## Arabidopsis thaliana At3g05130 – Uncharacterized protein

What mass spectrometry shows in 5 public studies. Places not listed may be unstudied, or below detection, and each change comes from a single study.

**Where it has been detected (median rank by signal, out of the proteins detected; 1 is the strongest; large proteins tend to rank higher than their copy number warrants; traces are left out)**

- mature pollen | rank 1200 of 3700 (1 study)
- whole plant | rank 3300 of 7700 (2 studies, 3200 to 3300)

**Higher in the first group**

- phosphate vs phosphate-starved — Arabidopsis thaliana suspension cell cultures — 2.6-fold (n=4)
- phosphite vs phosphate-starved — Arabidopsis thaliana suspension cell cultures — 2.3-fold (n=4)
- ciaf1-1 mutant vs wild type Col-0 — leaves of mature rosette of Arabidopsis thaliana — 1.4-fold (n=2)

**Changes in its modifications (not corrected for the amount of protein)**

- S37 and/or S41 phosphorylation (AT3G05130): phosphate vs phosphate-starved — Arabidopsis thaliana suspension cell cultures — 8.1-fold higher (n=4)
- S37 and/or S41 phosphorylation (AT3G05130): phosphate vs phosphite — Arabidopsis thaliana suspension cell cultures — 12-fold higher (n=3)
- S40 phosphorylation (AT3G05130): phosphate vs phosphate-starved — Arabidopsis thaliana suspension cell cultures — 8.9-fold higher (n=4)
- S40 phosphorylation (AT3G05130): phosphate vs phosphite — Arabidopsis thaliana suspension cell cultures — 13-fold higher (n=3)